Homo sapiens CLCN5, H(+)/Cl(-) exchange transporter 5

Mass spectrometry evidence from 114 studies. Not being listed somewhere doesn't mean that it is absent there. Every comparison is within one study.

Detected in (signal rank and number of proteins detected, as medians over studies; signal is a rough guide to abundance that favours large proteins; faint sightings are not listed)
• meninges	no. 810 of 3100 (1 study)
• IMR-90 cells	no. 1500 of 7500 (1 study)
• kidney	no. 2200 of 6400 (1 study)
• iPSC-derived podocytes	no. 1600 of 3400 (1 study)
• RH36 cells	no. 2000 of 4300 (1 study)
• D283 Med cells	no. 3200 of 9600 (1 study)
• cerebral organoids	no. 2500 of 5400 (3 studies, 1900 to 5300)
• BE(2)-C cells	no. 3000 of 7400 (1 study)
• kidney tubulointerstitium	no. 2900 of 6800 (1 study)
• AGS cells	no. 2800 of 5300 (3 studies, 2800 to 3500)
• Caco-2 cells	no. 2600 of 4200 (1 study)
• embryoid bodies	no. 4000 of 8900 (1 study)
• kidney cortex	no. 2900 of 4600 (2 studies, 1900 to 3900)
• SK-MEL-28 cells	no. 4400 of 11000 (1 study)
• RD cells	no. 3800 of 7700 (2 studies, 1900 to 5800)
• monocyte-derived macrophages	no. 2900 of 4300 (1 study)
• iPSC-derived neurons	no. 4000 of 8200 (2 studies, 3400 to 4500)
• hESC-derived organoids	no. 3700 of 7200 (1 study)
• iPSC-derived macrophages	no. 4200 of 9100 (1 study)
• colorectal cancer organoids	no. 3500 of 6200 (1 study)
• melanoma cells	no. 3900 of 7400 (1 study)
• skin	no. 3300 of 5400 (1 study)
• MIA PaCa-2 cells	no. 3800 of 6800 (3 studies, 3400 to 5700)
• jejunal enterocytes	no. 3600 of 6200 (1 study)
• HT-1080 cells	no. 4400 of 8900 (1 study)
• pancreas	no. 3800 of 6200 (1 study)
• SK-MEL-2 cells	no. 4400 of 8000 (1 study)
• lentoid bodies	no. 4600 of 8700 (1 study)
• valve interstitial cells	no. 4400 of 7600 (1 study)
• Huh7 cells	no. 5000 of 9800 (3 studies, 4500 to 6200)
• induced pluripotent stem cells	no. 4500 of 7900 (4 studies, 3000 to 6200)
• HEK293 cells	no. 4500 of 8000 (8 studies, middle half 4300 to 5700)
• KBM-7 cells	no. 4500 of 7500 (1 study)
• Huh7 cells (Homo sapiens with SARS coronavirus)	no. 4200 of 6500 (1 study)
• iPSC-derived myoblasts	no. 4000 of 5700 (1 study)
• U2OS cells	no. 4900 of 8300 (2 studies, 4400 to 5500)
• iPSC-derived cardiac cells	no. 4500 of 6800 (1 study)
• iPSC-derived endothelial cells	no. 4500 of 6700 (1 study)
• HepG2 cells	no. 5000 of 8400 (4 studies, 3900 to 5700)
• OV231 cells	no. 4600 of 7200 (1 study)
• HEK293T cells	no. 5000 of 8500 (5 studies, 2500 to 6700)
• cervical squamous cell carcinoma cells	no. 4400 of 6300 (1 study)
• SH-SY5Y cells	no. 5200 of 8400 (2 studies, 5100 to 5200)
• retinal pigment epithelium	no. 4800 of 7100 (1 study)
• HAP1 cells	no. 5400 of 9000 (2 studies, 4700 to 6200)
• induced neurons	no. 5000 of 7600 (1 study)
• iPSC-derived dopaminergic neurons	no. 5400 of 8800 (1 study)
• Caco-2 cells (Homo sapiens with Severe acute respiratory syndrome coronavirus 2)	no. 5100 of 7400 (1 study)
• microglia	no. 5000 of 7200 (1 study)
• KCNR cells	no. 5500 of 8700 (1 study)
• trophectoderm-like cells	no. 5600 of 8600 (1 study)
• HT-29 cells	no. 6000 of 9400 (2 studies, 5900 to 6100)
• NCI-H1975 cells	no. 5500 of 7900 (1 study)
• foreskin fibroblasts	no. 6000 of 8800 (1 study)
• embryonic stem cells	no. 6200 of 9200 (2 studies, 6000 to 6400)
• LS180 cells	no. 6700 of 11000 (1 study)
• Merkel cell carcinoma xenograft tumor (Homo sapiens with Mus musculus)	no. 7100 of 11000 (1 study)
• iPSC-derived cardiomyocytes	no. 7200 of 11000 (1 study)

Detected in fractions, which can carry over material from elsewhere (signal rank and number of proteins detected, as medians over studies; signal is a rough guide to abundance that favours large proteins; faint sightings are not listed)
• rhabdomyosarcoma cells, membranes	no. 280 of 4500 (1 study)
• amniotic fluid, extracellular vesicles	no. 640 of 4100 (2 studies, 520 to 760)
• HEK293T cells, REEP5-positive ER membrane vesicles	no. 1000 of 3700 (1 study)
• SK-N-BE(2)-C cells, plasma membrane	no. 1200 of 4900 (1 study)
• HEK293T cells, microsomes	no. 1500 of 6400 (1 study)
• IMR-90 cells, soluble fraction	no. 1800 of 7100 (1 study)
• metastatic melanoma tissue, extracellular vesicles	no. 1700 of 6000 (1 study)

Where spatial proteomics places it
• Golgi apparatus, including endosome and lysosome	HCC827 cells, MCF7 cells, NCI-H322 cells, U251 cells

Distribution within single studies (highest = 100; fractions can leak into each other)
• soft tissue cancer cell lines 100, skin cancer cell lines 67, pleura cancer cell lines 65, thyroid cancer cells 65, down to haematopoietic and lymphoid cancer cell lines 29
• BT-549 cells 100, HCC1937 cells 70, HCC1954 cells 56, LCC2 cells 51, down to HCC70 cells 34
• CAL-51 cells 100, MDA-MB-157 cells 93, BT-20 cells 65, HCC1419 cells 60, down to T47D cells 46
• BT-549 cells 100, MDA-MB-468 cells 62, SUM185PE cells 51, HCC2157 cells 49, down to HCC1599 cells 33
• embryoid bodies 100, foreskin fibroblasts 37, embryonic stem cells 36
• Kasumi-10 cells 100, A3 cells 94, Jurkat cells 90, NALM-6 cells 82, down to DND-41 cells 18
• Caco-2 cells membranes 100
• fractions of HEK293T cells: REEP5-positive ER membrane vesicles 100, microsomes 92, whole 36
• fractions of HEK293T cells: microsomes 100, SEC61b-positive ER membrane vesicles 69, whole 34

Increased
• 3D culture vs 2D adherent culture, control shGFP cells — human A673 Ewing sarcoma cells — 1.3-fold (n=3)
• osteogenic induction for 14 days vs growth medium (day 0), mock control cells — human ASC/TERT1 adipose-derived mesenchymal stem cells carrying an empty vector — 1.9-fold (n=3)
• day 70 vs day 0 of differentiation — human cerebral organoids derived from stem cells — 1.3-fold (n=4)
• day 120 vs day 0 of differentiation — human cerebral organoids derived from stem cells — 1.3-fold (n=4)
• Torin plus ATR inhibitor vs Torin alone — cultured human cells (FamC set) — 1.6-fold (n=4)
• Torin plus ATR inhibitor vs Torin alone — cultured human cells (FamB set) — 1.5-fold (n=4)
• conversion into adipocyte-like cells vs non-converted fibroblasts — normal human dermal fibroblasts cultured in vitro — 6.5-fold (n=6)
• embryoid bodies vs iPSCs — embryoid bodies differentiated from human hi12 iPSCs vs human hi12 induced pluripotent stem cells — 1.4-fold (n=3)
• embryoid body differentiation vs undifferentiated stem cells — embryoid bodies differentiated from human HS980 embryonic stem cells vs human HS980 embryonic stem cells — 2.8-fold (n=3)
• vaccinia virus infection (18 h) vs mock — human HFFF-TERT fibroblasts, cell-surface glycoprotein enrichment — 2.5-fold (n=2)
• day 1 vs day 0 of neuronal differentiation — H9 human embryonic stem cells differentiating into induced neurons by NGN2 induction — 1.3-fold (n=2)
• day 2 vs day 0 of neuronal differentiation — H9 human embryonic stem cells differentiating into induced neurons by NGN2 induction — 2.1-fold (n=2)
• day 4 vs day 0 of neuronal differentiation — H9 human embryonic stem cells differentiating into induced neurons by NGN2 induction — 2.3-fold (n=2)
• day 6 vs day 0 of neuronal differentiation — H9 human embryonic stem cells differentiating into induced neurons by NGN2 induction — 1.8-fold (n=2); this study has 3 more such comparisons
• day 7 of neuronal induction vs undifferentiated iPSCs — human iPSC-derived cells carrying doxycycline-inducible NGN2, cultured feeder-free — 5.6-fold (n=3)
• day 14 of neuronal induction vs undifferentiated iPSCs — human iPSC-derived cells carrying doxycycline-inducible NGN2, cultured feeder-free — 6.1-fold (n=3)
• day 17 of differentiation vs day 0 — human induced pluripotent stem cells differentiated into keratinocytes in culture — 2.3-fold (n=5)
• day 3 of neuronal differentiation vs undifferentiated iPSCs — human KOLF2.1J iPSCs differentiated into neurons in culture — 1.7-fold (n=5)
• day 21 of neuronal differentiation vs undifferentiated iPSCs — human KOLF2.1J iPSCs differentiated into neurons in culture — 1.5-fold (n=5)
• day 7 of differentiation vs day 0 iPSCs — human Ff-I01 iPSCs differentiated into hepatocyte-like cells in 2D culture — 1.5-fold (n=3)
• day 9 of differentiation vs day 0 iPSCs — human Ff-I01 iPSCs differentiated into hepatocyte-like cells in 2D culture — 2.5-fold (n=3)
• day 11 of differentiation vs day 0 iPSCs — human Ff-I01 iPSCs differentiated into hepatocyte-like cells in 2D culture — 2.7-fold (n=3)
• day 13 of differentiation vs day 0 iPSCs — human Ff-I01 iPSCs differentiated into hepatocyte-like cells in 2D culture — 3.5-fold (n=3); this study has 2 more such comparisons
• apical-out suspension culture vs Matrigel culture, both in differentiation medium for 6 days — human jejunal enteroids derived from adult stem cells — 6.1-fold (n=4)
• MYLIP knockdown vs non-targeting control — lysosomes isolated by Lyso-IP from human K562 CRISPRi cells (total lysosomal extract) — 1.4-fold (n=3)
• differentiation day 1 (24 h) vs proliferating myoblasts (day -1) — immortalized human KM155C25 skeletal muscle satellite cells — 1.3-fold (n=3)
• differentiation day 2 (48 h) vs proliferating myoblasts (day -1) — immortalized human KM155C25 skeletal muscle satellite cells — 1.7-fold (n=3)
• differentiation day 3 (72 h) vs proliferating myoblasts (day -1) — immortalized human KM155C25 skeletal muscle satellite cells — 2.1-fold (n=3)
• differentiation day 4 (96 h) vs proliferating myoblasts (day -1) — immortalized human KM155C25 skeletal muscle satellite cells — 2.1-fold (n=3)
• IGF1 supplementation vs none, day 3 of differentiation — primary human myotubes differentiated in culture from skeletal muscle myoblasts in serum-free medium — 1.9-fold (n=4)
• IGF1 supplementation vs none, day 5 of differentiation — primary human myotubes differentiated in culture from skeletal muscle myoblasts in serum-free medium — 1.7-fold (n=4)
• IGF1 supplementation vs none, day 7 of differentiation — primary human myotubes differentiated in culture from skeletal muscle myoblasts in serum-free medium — 1.6-fold (n=4)
• IGF1 supplementation vs none, day 8 of differentiation — primary human myotubes differentiated in culture from skeletal muscle myoblasts in serum-free medium — 1.9-fold (n=4); this study has 3 more such comparisons
• IFN-γ (48 h) vs no IFN-γ, both with negative control siRNA — human NCI-H1944 lung adenocarcinoma cells — 1.3-fold (n=3)
• RMC-7977 (168 h) vs DMSO — human PANC-1 pancreatic cancer cells — 1.6-fold (n=3)
• 10 µM TCBPA vs DMSO (8 days) — in vitro differentiated human SGBS adipocytes — 1.7-fold (n=4)
• differentiated vs undifferentiated, wild type — human SH-SY5Y neuroblastoma cells — 4.6-fold (n=3)
• differentiation for 10 days vs undifferentiated, wild type — human SH-SY5Y neuroblastoma cells — 1.7-fold (n=3)
• 2% DMSO vs N2B27 medium without DMSO — human naive pluripotent stem cells differentiated in 2D culture toward trophectoderm — 1.7-fold

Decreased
• term vs second trimester gestation — extracellular vesicles isolated from human amniotic fluid — 11-fold (n=6)
• SARS-CoV-2 infection (24 h) vs mock — human Calu-3 cells — 1.4-fold (n=3)
• IFNγ vs untreated — human HAP1 wild-type cells — 1.9-fold (n=3)
• ATP5F1B knockout vs wild type — human HEK293 cells — 2-fold (n=3)
• passage 0 vs day 17 of differentiation — human induced pluripotent stem cells differentiated into keratinocytes in culture — 2.3-fold (n=5)
• ATP6V1E1 knockdown vs non-targeting control — lysosomes isolated by Lyso-IP from human K562 CRISPRi cells (total lysosomal extract) — 1.6-fold (n=3)
• CL1-5 cell line vs CL1-0 cell line — membrane proteins from human lung adenocarcinoma cell lines — 1.6-fold (n=3)
• M1 polarization (LPS + IFN-gamma) vs M2 polarization (IL-4 + IL-13) — in vitro polarized macrophages derived from blood monocytes of healthy donors — 2.2-fold (n=3)
• day 59 duct-like organoids vs day 13 pancreatic progenitors — pancreatic cells differentiated in vitro from human embryonic stem cell line HUES8 — 1.8-fold (n=3)
• 48 h after enzymatic dissociation vs undissociated monolayer — human induced pluripotent stem cell-derived retinal pigment epithelium monolayers — 1.4-fold (n=3)
• CDS2 knockout vs control sgRNA — human SK-MEL-2 melanoma cells — 2.4-fold (n=4)
• TBXT-inhibiting DARPin D4 vs control DARPin E3_5, both with non-targeting sgRNA — human UM-Chor1 chordoma cells expressing Cas9 — quantified only in control (n=3)
• TBXT-inhibiting DARPin D4 vs control DARPin E3_5, both with IGFBP3 knockout — human UM-Chor1 chordoma cells expressing Cas9 — quantified only in IGFBP3 KO (n=3)

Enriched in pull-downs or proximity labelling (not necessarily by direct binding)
• endosome APEX2 (2xFYVE) vs cytosolic APEX2 (NES) — streptavidin pull-downs of APEX2-biotinylated proteins from human HEK293T cells — 10-fold (n=3)
• lysosomal APEX2 (LAMP1) vs cytosolic APEX2 (NES) — streptavidin pull-downs of APEX2-biotinylated proteins from human HEK293T cells — 12-fold (n=3)
• late endosome/lysosome APEX2 (LAMTOR1) vs cytosolic APEX2 (NES) — streptavidin pull-downs of APEX2-biotinylated proteins from human HEK293T cells — 15-fold (n=3)
• N3pSof probe (100 µM) vs DMSO — probe-labelled protein enrichments from human HEK293T cells — quantified only in N3pSof 100 µM (n=4)
• HA-tagged wild-type ClC-5 pull-down vs control pull-down — anti-HA pull-downs from human renal proximal tubule epithelial cells with CLCN5 deleted — 7-fold (n=3)

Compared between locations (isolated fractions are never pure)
• microsomes vs cell lysate — human HEK293T cells expressing cleavable epitope-tagged REEP5 — 2.5-fold higher (n=3)
• microsomes vs cell lysate — human HEK293T cells expressing cleavable epitope-tagged SEC61b — 2.7-fold higher (n=3)

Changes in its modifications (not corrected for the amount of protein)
• S58 phosphorylation (P51795): orthochromatic stage vs polychromatophilic stage — FACS-sorted erythroid cells from in vitro differentiation of human CD34+ hematopoietic stem and progenitor cells — 4.5-fold lower (n=4)
• S58 phosphorylation (P51795): copanlisib plus subasumstat (24 h) vs vehicle control (24 h) — human pancreatic ductal adenocarcinoma cells — 2-fold higher (n=3)
• S67 phosphorylation (P51795): copanlisib plus subasumstat (24 h) vs vehicle control (24 h) — human pancreatic ductal adenocarcinoma cells — 2.5-fold higher (n=3)